Rhodotorula toruloides RHTO_01754 Pyruvate dehydrogenase X component [M7XMA7]

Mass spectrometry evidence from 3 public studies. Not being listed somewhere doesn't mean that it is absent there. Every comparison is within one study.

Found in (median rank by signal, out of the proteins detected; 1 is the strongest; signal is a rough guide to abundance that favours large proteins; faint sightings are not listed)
* cultured cells; no. 480 of 2800 (3 studies, 400 to 990)

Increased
* Rhodotorula toruloides cells grown on xylose in batch bioreactors | 120 h stationary phase vs 48 h exponential phase | 1.5-fold (n=3)

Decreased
* Rhodotorula toruloides CBS 14 cells grown in batch bioreactor cultures under nitrogen limitation | xylose vs glucose as sole carbon source | 1.6-fold (n=3)